# Plasma fatty acids in early-fasting northern elephant seal pups before and 60 minutes after intravenous insulin

Pups one to two weeks into their post-weaning fast received a weight-adjusted intravenous dose of insulin, and blood was sampled before and at intervals afterwards. Insulin normally suppresses lipolysis in adipose tissue, which reduces the release of fatty acids into the blood. The study asked how this response changes as the fast lengthens and insulin resistance develops.

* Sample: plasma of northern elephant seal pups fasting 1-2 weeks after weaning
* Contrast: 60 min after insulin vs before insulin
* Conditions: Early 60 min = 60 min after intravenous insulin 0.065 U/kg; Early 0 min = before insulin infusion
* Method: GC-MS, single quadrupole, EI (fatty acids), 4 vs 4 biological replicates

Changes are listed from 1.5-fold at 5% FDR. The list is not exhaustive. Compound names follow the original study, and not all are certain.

Of 14 compounds tested, none was higher and 10 lower in “Early 60 min” than in “Early 0 min”.

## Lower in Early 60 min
Molecule,Fold,Same direction in,q
Oleic acid,11-fold,4/4,0.03
FA 20:1,9.6-fold,4/4,0.03
FA 16:1,7.3-fold,4/4,0.05
Linoleic acid,5.7-fold,4/4,0.03
FA 22:5,4.6-fold,4/4,0.04
Palmitic acid,4.1-fold,4/4,0.03
FA 17:0,3.9-fold,4/4,0.03
Stearic acid,2-fold,4/4,0.04
Docosahexaenoic acid,1.6-fold,4/4,0.03
Arachidonic acid,1.6-fold,4/4,0.04

Oleic acid falls most, followed by 20:1, 16:1 and linoleic acid, and palmitic acid drops about fourfold. Docosahexaenoic and arachidonic acids decline far less. This pattern is consistent with insulin curbing fatty acid release from blubber.